## H16_A0495 Ysc84 actin-binding domain-containing protein in Cupriavidus necator [Q0KEC6]

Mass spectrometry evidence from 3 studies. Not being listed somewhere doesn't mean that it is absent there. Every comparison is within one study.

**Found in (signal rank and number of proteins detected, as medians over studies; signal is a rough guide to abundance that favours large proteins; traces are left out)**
- cultured cells [no. 63 of 2000 (3 studies, 12 to 83)]

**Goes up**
- Cupriavidus necator H16 strain 2071 autotrophic cultures | 5% CO2 vs 0.05% CO2 | 2.6-fold (n=3)

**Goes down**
- Cupriavidus necator H16 cells from substrate-limited chemostats | dilution rate 0.25 per h vs 0.05 per h, both fructose-limited | 3.1-fold (n=4)